## dnaD – Replicative helicase loading/DNA remodeling protein DnaD, Bacillus subtilis

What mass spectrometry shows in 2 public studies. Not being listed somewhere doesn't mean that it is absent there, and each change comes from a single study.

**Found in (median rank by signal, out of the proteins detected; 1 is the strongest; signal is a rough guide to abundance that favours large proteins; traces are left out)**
* cultured cells — rank 1000 of 1600 (1 study)

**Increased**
* 60 min at 54 °C vs before heat shock, wild type, in Bacillus subtilis cultures grown in LB medium at 37 °C: quantified only in WT 60 min (n=3)
* ymcA deletion vs wild type, before heat shock, in Bacillus subtilis cultures grown in LB medium at 37 °C: quantified only in ymcA 0 min (n=3)

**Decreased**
* 3% ethanol (60 min) vs untreated, in rsbRA/rsbS stop-codon strain, in Bacillus subtilis PY79 cells with stop codons in rsbRA and rsbS and deletion of other stressosome components: 1.8x (n=3)
* 30 min at 54 °C vs before heat shock, ymcA deletion, in Bacillus subtilis cultures grown in LB medium at 37 °C: 3.4x (n=3)